Title: Sema4b (Semaphorin-4B) in Mus musculus

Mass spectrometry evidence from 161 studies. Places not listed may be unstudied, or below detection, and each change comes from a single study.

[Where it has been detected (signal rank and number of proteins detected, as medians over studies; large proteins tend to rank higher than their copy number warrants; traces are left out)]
IMG microglial cells; rank 320 of 8300 (1 study)
cerebrospinal fluid; rank 440 of 1800 (5 studies, 360 to 680)
blood myeloid cells; rank 1300 of 6000 (1 study)
blood serum; rank 470 of 790 (2 studies, 330 to 610)
midbrain; rank 1400 of 5100 (1 study)
blood plasma; rank 780 of 1400 (3 studies, 680 to 1600)
cortex; rank 1900 of 6700 (1 study)
hepatoma cells; rank 2400 of 8600 (1 study)
left ventricle; rank 1900 of 5000 (2 studies, 770 to 3000)
small intestine; rank 2100 of 6000 (2 studies, 1900 to 2300)
intestinal crypts; rank 1700 of 3800 (2 studies, 1300 to 2100)
jejunum; rank 2500 of 7600 (2 studies, 1300 to 3700)
colon epithelial cells; rank 2400 of 6800 (3 studies, 2000 to 3400)
saliva; rank 1600 of 2700 (1 study)
distal colon; rank 2300 of 6000 (1 study)
ileum; rank 2400 of 6100 (1 study)
blastocyst; rank 2100 of 4400 (3 studies, 1300 to 2800)
proximal colon; rank 2500 of 5900 (1 study)
small intestine epithelium; rank 2300 of 4900 (1 study)
γδT17 cells; rank 2600 of 6100 (1 study)
colon epithelium (Mus musculus with Citrobacter rodentium); rank 2700 of 6300 (1 study)
hypothalamus; rank 2800 of 6700 (4 studies, 2700 to 3500)
thalamus; rank 3200 of 8800 (1 study)
retina; rank 3000 of 7500 (2 studies, 2100 to 3800)
pancreatic islets; rank 3200 of 8500 (2 studies, 2700 to 3700)
intestine; rank 3100 of 7600 (3 studies, 2600 to 4500)
primary neurons; rank 3500 of 9200 (1 study)
large intestine; rank 3200 of 7300 (1 study)
striatum; rank 3300 of 7200 (4 studies, 1500 to 4700)
heart; rank 2800 of 5200 (6 studies, 530 to 4200)
embryonic stem cells; rank 3100 of 6400 (7 studies, 2300 to 4100)
hippocampus; rank 3200 of 6700 (11 studies, middle half 2600 to 3900)
colon; rank 3600 of 8200 (4 studies, 2600 to 4900)
spleen; rank 3600 of 8100 (7 studies, 2000 to 4300)
kidney; rank 3300 of 6600 (12 studies, middle half 2800 to 3800)
intestinal epithelial cells; rank 3500 of 7300 (1 study)
mini-oocytes; rank 3300 of 6000 (1 study)
CD4+ T cells; rank 3600 of 7100 (1 study)
brain; rank 3700 of 7500 (12 studies, middle half 3200 to 4500)
Th2 cells; rank 3700 of 7100 (1 study)
spinal cord stem cell cultures; rank 3900 of 7700 (1 study)
ovary; rank 3700 of 6900 (2 studies, 3000 to 4400)
thymus; rank 4000 of 8000 (1 study)
right ventricle; rank 3100 of 4800 (2 studies, 2900 to 3300)
CD8 T cells; rank 3700 of 6700 (2 studies, 2700 to 4600)
paw skin; rank 3800 of 6900 (2 studies, 3700 to 3800)
naive CD4+ T cells; rank 3100 of 4500 (1 study)
nucleus accumbens; rank 3500 of 5400 (1 study)
cerebellum; rank 3900 of 6700 (4 studies, 2900 to 4400)
liver; rank 4400 of 8100 (2 studies, 3700 to 5200)
cardiomyocytes; rank 3700 of 5500 (1 study)
dorsal root ganglion; rank 4700 of 8800 (2 studies, 4600 to 4700)
glomerulus; rank 4200 of 7200 (2 studies, 4100 to 4400)
prefrontal cortex; rank 3800 of 5700 (2 studies, 3200 to 4400)
cortical neurons; rank 4200 of 6900 (1 study)
lymph node T cells; rank 4300 of 7000 (1 study)
stomach; rank 4500 of 7700 (3 studies, 4300 to 4800)
adipose tissue; rank 4200 of 6500 (1 study)
cerebral cortex; rank 4400 of 7000 (5 studies, 4300 to 4600)
MIN6 cells; rank 4900 of 8300 (1 study)
ML-1 cells; rank 4500 of 7000 (1 study)
posterior presomitic mesoderm; rank 4700 of 7400 (1 study)
pancreatic cancer cells; rank 4600 of 7100 (1 study)
forearm bone; rank 4400 of 6400 (1 study)
anterior presomitic mesoderm; rank 5000 of 7500 (1 study)
somites; rank 5100 of 7500 (1 study)
brown adipose tissue; rank 5500 of 7900 (1 study)
testis; rank 5900 of 8900 (2 studies, 4900 to 6900)
lung; rank 6800 of 9700 (1 study)

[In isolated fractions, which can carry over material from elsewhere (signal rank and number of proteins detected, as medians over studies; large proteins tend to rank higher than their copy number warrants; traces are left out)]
primary hepatocytes, culture medium; rank 120 of 2900 (1 study)
8661 pancreatic cancer cells, culture medium; rank 120 of 2600 (1 study)
9091 pancreatic cancer cells, culture medium; rank 230 of 2700 (1 study)
embryonic stem cells, cell surface; rank 150 of 1000 (1 study)
M1 myeloid leukemia cells, cell surface; rank 180 of 800 (1 study)
reprogrammed hepatocytes, culture medium; rank 420 of 1700 (1 study)
pancreatic cancer cells, culture medium; rank 770 of 2800 (1 study)

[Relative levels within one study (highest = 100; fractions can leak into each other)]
kidney 100, brain 59, liver 38
blastocyst 100, morula 20, 8-cell embryo 7
kidney 100, brain 73, liver 53
small intestine 100, large intestine 69, spleen 59, brain 38, down to lung 19
sciatic nerve 100, dorsal spinal cord 78, paw skin 58, dorsal root ganglion 44
fractions of 4T1 cells: motile vesicles 100, 2800 g pellet 35, small extracellular vesicles 21, blebbisomes 17, down to large extracellular vesicles 14

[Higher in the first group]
LPS + IL-4 stimulation vs naive — primary B cells from mouse lymph nodes, activated in culture — quantified only in LPS + IL-4 (n=3)
activated vs naive — primary B cells from mouse lymph nodes — 3.1× (n=3)
anti-CD40 (40 h) vs naive — B cells purified from lymph nodes of adult C57BL/6 mice — 1.6× (n=3)
blastocyst vs full-grown oocyte — blastocysts from C57BL/6J female x PWK/PhJ male mice, cultured in vitro from 8-cell embryos vs full-grown oocytes of C57BL/6J female mice — quantified only in Blastocyst (n=2)
FOXK1 overexpression vs empty vector, both activated with CD3/CD28 for 24 h — primary CD4+ T cells from mice transduced with a Foxk1 vector vs primary CD4+ T cells from mice transduced with an empty vector — 1.6× (n=4)
FOXK1 overexpression vs empty vector, both activated with CD3/CD28 for 48 h — primary CD4+ T cells from mice transduced with a Foxk1 vector vs primary CD4+ T cells from mice transduced with an empty vector — 1.6× (n=4)
CD3/CD28 activation for 24 h vs non-stimulated, empty vector — primary CD4+ T cells from mice transduced with an empty vector — 1.5× (n=4)
CD3/CD28 activation for 48 h vs non-stimulated, empty vector — primary CD4+ T cells from mice transduced with an empty vector — 1.9× (n=4)
pexidartinib (PLX3397) microglia depletion vs untreated control — cerebrospinal fluid of 3-month-old C57BL/6J mice — 2.1× (n=9)
day 3 vs day 0 of reprogramming, wild-type — mouse embryonic fibroblasts and early iPSC colonies during reprogramming with Yamanaka factors — quantified only in WT day 3 (n=3)
Dmxl1 and Dmxl2 double knockout vs control sgRNA — conditioned Opti-MEM medium (secretome) of doxycycline-induced Cas9 mouse embryonic fibroblasts — 3.4× (n=5)
Elp3 knockout vs control, both with 50 nM rapamycin — mouse EPP2 pancreatic cancer cells with doxycycline-induced Cas9 — 1.7× (n=5)
6-AN/Cys@ZIF-8 (24 h) vs untreated — mouse Hepa1-6 hepatoma cells — 2.2× (n=4)
IL-4 vs untreated — cultured primary mouse mast cells — 1.5× (n=4)
IL-4 and IL-33 vs untreated — cultured primary mouse mast cells — 2× (n=4)
IgE, IL-4 and IL-33 vs untreated — cultured primary mouse mast cells — 1.9× (n=4)
osmotic stress (sucrose 450 mosm/L, 24 h) vs control medium, both mock transfected — mouse embryonic fibroblast (MEF) cells — 4.6× (n=5)
osmotic stress (sucrose 450 mosm/L, 24 h) vs control medium, both Bpgm knockdown — mouse embryonic fibroblast (MEF) cells — 4.6× (n=5)
bafilomycin A1 vs mock — MutuDC dendritic cell line from mouse — quantified only in BafA1 (n=3)
cerulein-induced acute pancreatitis vs sham — pancreas of mice — 1.7× (n=6)
14-week-old vs 4-week-old females — sciatic nerve of C57BL/6J mice — 2.1× (n=3)

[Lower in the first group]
trametinib plus nintedanib (3 days) vs untreated — secreted proteins in concentrated culture supernatant of mouse 9091 pancreatic cancer cells — 8.9× (n=3)
trametinib plus nintedanib (7 days) vs untreated — secreted proteins in concentrated culture supernatant of mouse 9091 pancreatic cancer cells — 9.1× (n=3)
anti-IgM + anti-CD40 (40 h) vs naive — B cells purified from lymph nodes of adult C57BL/6 mice — 6× (n=3)
anti-IgM + anti-CD40 + IL-4 (40 h) vs naive — B cells purified from lymph nodes of adult C57BL/6 mice — 2.1× (n=3)
Ant2 knockout vs wild type — CD8 T cells from spleen of mice — quantified only in Wild type (n=5)
CD3/CD28 stimulation for 48 h vs not stimulated, Foxk1 knockout — CD8+ T cells from wild-type mice — 1.7× (n=4)
A30P alpha-synuclein transgenic vs wild type, at 18 months of age — cerebrospinal fluid of mice — 1.5× (n=6)
200 nM halofuginone (5 h) vs untreated, in eIF2α S/S cells — mouse embryonic fibroblasts with wild-type eIF2α (S/S) — 1.4× (n=2)
200 nM halofuginone (5 h) vs untreated, in eIF2α A/A cells — mouse embryonic fibroblasts with non-phosphorylatable eIF2α (S51A, A/A) — 1.7× (n=2)
Alpk3 W1538X mutant (control AAV9) vs wild type — hearts of adult C57BL/6J mice — 1.5× (n=5)
Rbm20 P635L knock-in vs wild type — NP-40 soluble fraction of left ventricles of 14-17 week old mice — 1.6× (n=6)
Rbm20 R636Q knock-in vs wild type — NP-40 soluble fraction of left ventricles of 14-17 week old mice — 1.6× (n=6)
LPS (24 h) vs untreated, in wild type cells — immortalized adult-derived mouse microglial (IMG) cells — 1.9× (n=3)
LPS (24 h) vs untreated, in Kdm5b knockout cells — immortalized adult-derived mouse microglial (IMG) cells — 2.1× (n=3)
high-fat diet-induced obesity vs chow-fed control — inguinal white adipose tissue of adult male C57BL/6J mice — quantified only in chow control (n=5)
BB94 vs DMSO — conditioned medium of cultured pancreatic cancer cells derived from KPCP mouse tumors — 5.9× (n=3)
beta-cell Vps41 knockout vs floxed control — pancreatic islets of female mice — 2.5× (n=3)
Pkp2 conditional knockout vs control — right ventricle of mice — 1.6× (n=5)
high-fat diet, L-NAME and chronic hypoxia vs standard chow diet — right ventricle of adult mice — 1.8× (n=4)
chronic hypoxia vs standard chow diet (normoxia) — right ventricle of adult mice — 2.3× (n=4)
fluvastatin pre-treatment vs none, both LPS + IL-4 in cholesterol-free medium — splenic B cells from adult C57BL/6J mice — 3.5× (n=4)

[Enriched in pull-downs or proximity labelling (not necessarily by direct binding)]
anti-IgLON5 antibody-induced IgLON5 cluster proximity labeling vs control IgG labeling — primary hippocampal neurons from wild-type neonatal mice cultured to DIV12, biotinylated by antibody-guided proximity labeling — 3.4× (n=4)
TMEM192-3xHA anti-HA LysoIP vs untagged background, cells without human APOE — anti-HA lysosome immunoprecipitates from mouse Neuro-2a neuroblastoma cells — 24× (n=3)
TMEM192-3xHA anti-HA LysoIP vs untagged background, cells expressing human APOE3 — anti-HA lysosome immunoprecipitates from mouse Neuro-2a neuroblastoma cells — 11× (n=3)
TMEM192-3xHA anti-HA LysoIP vs untagged background, cells expressing human APOE4 — anti-HA lysosome immunoprecipitates from mouse Neuro-2a neuroblastoma cells — 19× (n=3)

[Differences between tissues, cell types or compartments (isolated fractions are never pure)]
MoVes vs small EVs — extracellular vesicles from mouse 4T1 breast cancer cells — 5.3× higher (n=3)
MoVes vs large EVs — extracellular vesicles from mouse 4T1 breast cancer cells — 6.1× higher (n=3)
dorsal spinal cord vs dorsal root ganglia — Mus musculus — 1.8× higher (n=6)
kidney vs brain — Mus musculus — 1.7× higher (n=2)
kidney vs brain — Mus musculus — 1.4× higher (n=2)
liver vs brain — Mus musculus — 1.4× lower (n=2)
pDC vs cDC2 — Mus musculus — 15× higher (n=4)

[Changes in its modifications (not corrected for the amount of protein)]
S780 phosphorylation (Q62179): etoposide (0.5 µM, 4 h) vs untreated — mouse embryonic stem cells grown in SILAC medium — 1.8× lower (n=2)
S780 phosphorylation (Q62179): 4OHT induction of cRAF-ErT2 (2 h) vs non-induced, both with DMSO — Erk1-knockout, Erk2-null mouse embryonic stem cells expressing analogue-sensitive Erk2 Q103A and inducible cRAF-ErT2 — 1.8× lower (n=3)
S780 phosphorylation (Q62179): 1-NM-PP1 vs DMSO pretreatment, both with 4OHT induction — Erk1-knockout, Erk2-null mouse embryonic stem cells expressing analogue-sensitive Erk2 Q103A and inducible cRAF-ErT2 — 1.4× higher (n=3)
S804 phosphorylation (Q62179): HBSS starvation (1 h) vs fed DMEM, in ULK1-re-expressing cells — ULK1/ULK2 double knockout mouse embryonic fibroblasts — 2.3× higher (n=5)
S816 phosphorylation (Q62179): insulin (100 nM, 10 min) vs no insulin, in control cells — mouse 3T3-L1 adipocytes differentiated in culture — 6× higher (n=6)
S816 phosphorylation (Q62179): insulin (100 nM, 10 min) vs no insulin, in TNF-treated cells — mouse 3T3-L1 adipocytes differentiated in culture — 4.9× higher (n=4)
S816 phosphorylation (Q62179): insulin (100 nM, 10 min) vs no insulin, in MPQ-treated cells — mouse 3T3-L1 adipocytes differentiated in culture — quantified only in MPQ insulin (n=4)
S816 phosphorylation (Q62179): dexamethasone vs untreated, both insulin-stimulated — mouse 3T3-L1 adipocytes differentiated in culture — 2.5× lower (n=4)
S816 phosphorylation (Q62179): TrkC D240A;D242A knock-in vs wild type — cortex of 4-6 week-old mice — 1.4× higher (n=4)
S816 phosphorylation (Q62179): HBSS starvation (1 h) vs fed DMEM, in ULK1-re-expressing cells — ULK1/ULK2 double knockout mouse embryonic fibroblasts — 1.7× lower (n=5)
S816 phosphorylation (Q62179): 1-NM-PP1 vs DMSO pretreatment, both with 4OHT induction — Erk1-knockout, Erk2-null mouse embryonic stem cells expressing analogue-sensitive Erk2 Q103A and inducible cRAF-ErT2 — 1.5× higher (n=3)
S816 phosphorylation (Q62179): full-length Fgfr2 overexpression vs GFP — mouse NMuMG mammary epithelial cells stably expressing the indicated construct — 1.7× higher (n=4)
S816 phosphorylation (Q62179): Fgfr2 lacking exon 18 overexpression vs GFP — mouse NMuMG mammary epithelial cells stably expressing the indicated construct — 2× higher (n=4)
S821 phosphorylation (Q62179): 1-NM-PP1 vs DMSO pretreatment, both with 4OHT induction — Erk1-knockout, Erk2-null mouse embryonic stem cells expressing analogue-sensitive Erk2 Q103A and inducible cRAF-ErT2 — 2.1× higher (n=3)
Y773 phosphotyrosine (Q62179): Fgfr2 lacking exon 18 vs full-length Fgfr2 — mouse NMuMG mammary epithelial cells stably expressing the indicated construct — 1.6× lower (n=3)